== Short chain dehydrogenase (MSMEG_0530) in Mycolicibacterium smegmatis ==

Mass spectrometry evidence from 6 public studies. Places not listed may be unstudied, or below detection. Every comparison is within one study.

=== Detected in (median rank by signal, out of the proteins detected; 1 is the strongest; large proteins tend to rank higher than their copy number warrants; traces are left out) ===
  cultured cells; rank 1100 of 3200 (6 studies, 500 to 1900)

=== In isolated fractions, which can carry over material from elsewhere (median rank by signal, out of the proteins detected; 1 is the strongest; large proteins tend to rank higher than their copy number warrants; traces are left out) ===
  cultured cells, ribosomes; rank 170 of 3100 (1 study)

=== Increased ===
  Mycolicibacterium smegmatis mc2155 altRP operon deletion mutant cultures vs Mycolicibacterium smegmatis mc2155 wild-type cultures; ΔaltRP mutant vs wild type, both zinc-limited: quantified only in ΔaltRP zinc-limited (n=3)

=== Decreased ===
  Mycolicibacterium smegmatis mc2155 altRP deletion mutant complemented with altRP in trans cultures vs Mycolicibacterium smegmatis mc2155 altRP operon deletion mutant cultures; altRP complement vs ΔaltRP mutant, both zinc-limited: quantified only in ΔaltRP zinc-limited (n=3)
  Mycolicibacterium smegmatis MC2 155 cultures grown in 7H9 medium; heat shock 45 °C for 3 h vs 37 °C, wild type: 2.7× (n=3)